## coa (Staphylocoagulase), Staphylococcus aureus

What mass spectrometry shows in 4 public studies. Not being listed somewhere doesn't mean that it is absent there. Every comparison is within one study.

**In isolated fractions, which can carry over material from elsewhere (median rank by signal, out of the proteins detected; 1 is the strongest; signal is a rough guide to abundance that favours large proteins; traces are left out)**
* cultured cells, culture medium | no. 100 of 950 (2 studies, 70 to 130)

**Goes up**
* growth in milk vs growth on bovine serum, in Staphylococcus aureus JE2 (MRSA) cultures grown on agar: 1.6× (n=5)

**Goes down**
* xdrA mutant vs wild type, stationary phase (15 h), in secreted proteins (TCA-precipitated culture supernatant) of Staphylococcus aureus USA300 LAC grown in TSB for 15 h: 1.8× (n=3)
* crizotinib (0.5x MIC, 1 h) vs untreated, in S. aureus Newman cultured in TSB: 1.6× (n=3)
* 6 h vs 3 h of growth, in secreted proteins from Staphylococcus aureus USA300 LAC cultures grown in TSB: 1.9× (n=4)
* 16 h vs 3 h of growth, in secreted proteins from Staphylococcus aureus USA300 LAC cultures grown in TSB: 5.2× (n=4)
* growth on bovine serum vs growth on BHI, in Staphylococcus aureus JE2 (MRSA) cultures grown on agar: 20× (n=5)
* growth in milk vs growth on BHI, in Staphylococcus aureus JE2 (MRSA) cultures grown on agar: 13× (n=5)